dgcP – Diguanylate cyclase DgcP in Escherichia coli

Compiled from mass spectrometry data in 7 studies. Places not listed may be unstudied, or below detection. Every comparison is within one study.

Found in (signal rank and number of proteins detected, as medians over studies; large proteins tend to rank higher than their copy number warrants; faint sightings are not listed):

cultured cells	rank 1500 of 2600 (4 studies, 1200 to 1700)

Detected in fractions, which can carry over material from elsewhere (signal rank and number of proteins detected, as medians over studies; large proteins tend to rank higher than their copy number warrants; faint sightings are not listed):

cultured cells, protein aggregates	rank 600 of 2400 (1 study)

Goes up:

5x rnpA49 amplification vs rnpA49 parent, both at 40 C [Escherichia coli K-12 MG1655 cultures]: 1.9-fold (n=2)

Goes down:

editing-deficient IleRS vs wild-type IleRS, both with clpB deletion and valine added [Escherichia coli K-12 cells]: quantified only in wt Val (n=4)
valine added vs no addition, editing-deficient IleRS with clpB deletion [Escherichia coli K-12 cells]: quantified only in ed dclpB blank (n=4)
valine added vs no addition, editing-deficient IleRS [Escherichia coli K-12 cells]: quantified only in ed blank (n=4)
recA deletion vs wild type, both treated with ciprofloxacin [Escherichia coli ATCC 25922 cultures in LB medium]: 1.6-fold (n=6)